## Vibrio parahaemolyticus UMP kinase (pyrH) [NZ_MQUE01000002.1_prot_WP_005484104.1_20]

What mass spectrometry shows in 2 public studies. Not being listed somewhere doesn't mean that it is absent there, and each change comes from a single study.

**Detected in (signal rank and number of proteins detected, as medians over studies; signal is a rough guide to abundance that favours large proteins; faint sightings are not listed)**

* cultured cells: no. 150 of 2200 (1 study)
* biofilm: no. 140 of 1600 (1 study)

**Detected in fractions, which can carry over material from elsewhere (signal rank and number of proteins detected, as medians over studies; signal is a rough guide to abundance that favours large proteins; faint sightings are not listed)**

* cultured cells, culture medium: no. 280 of 1200 (1 study)